Title: Daphnia magna EOG090X0A5G – Cytochrome b5 domain-containing protein

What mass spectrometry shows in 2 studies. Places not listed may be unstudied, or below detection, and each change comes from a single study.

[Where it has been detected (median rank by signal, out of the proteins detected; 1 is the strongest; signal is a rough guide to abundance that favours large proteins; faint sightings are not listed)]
• gut | #1100 of 5000 (1 study)
• whole organism | #880 of 2300 (1 study)
• whole body | #1700 of 4400 (1 study)